Title: SQDG 16:0_16:0

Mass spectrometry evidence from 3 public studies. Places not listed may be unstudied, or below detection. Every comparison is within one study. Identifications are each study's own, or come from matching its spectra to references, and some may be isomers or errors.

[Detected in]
  aerial parts (Arabidopsis thaliana); 1 study
  stool (Homo sapiens); 1 study
  leaf (Ocimum basilicum); 1 study
  aerial parts (Oryza sativa); 1 study
  aerial parts (Solanum melongena); 1 study